Title: LOC100791934 – Calcium-transporting ATPase, Glycine max [I1JGA0]

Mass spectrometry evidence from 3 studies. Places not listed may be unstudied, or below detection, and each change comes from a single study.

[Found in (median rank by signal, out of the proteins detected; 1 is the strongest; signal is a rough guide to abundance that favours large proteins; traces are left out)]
leaf  no. 1200 of 4500 (2 studies, 750 to 1700)
root  no. 1600 of 5500 (1 study)

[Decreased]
roots including hypocotyl of 4-day-old soybean seedlings, flooding-tolerant mutant line | flooding (2 days) vs non-flooded, in mutant line | 1.6-fold (n=3)